== Pkd1l1 (Polycystin-1-like protein 1), Mus musculus [Q8R526] ==

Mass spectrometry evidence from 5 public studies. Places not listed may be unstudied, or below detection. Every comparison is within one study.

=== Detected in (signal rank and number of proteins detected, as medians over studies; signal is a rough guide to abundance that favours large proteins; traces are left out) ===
- MutuDC cells [rank 520 of 6400 (1 study)]
- cortical GFP-negative cells [rank 1700 of 4700 (1 study)]
- kidney tubules [rank 3300 of 6600 (1 study)]
- hippocampal neurons [rank 5300 of 8000 (1 study)]

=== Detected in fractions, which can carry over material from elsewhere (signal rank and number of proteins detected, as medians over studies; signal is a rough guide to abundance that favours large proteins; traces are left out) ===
- dental epithelium, cytoplasm [rank 220 of 790 (1 study)]

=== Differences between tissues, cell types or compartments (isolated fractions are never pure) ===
- Mus musculus; GFP-positive interneurons vs GFP-negative cells, both sham: 2x higher (n=6)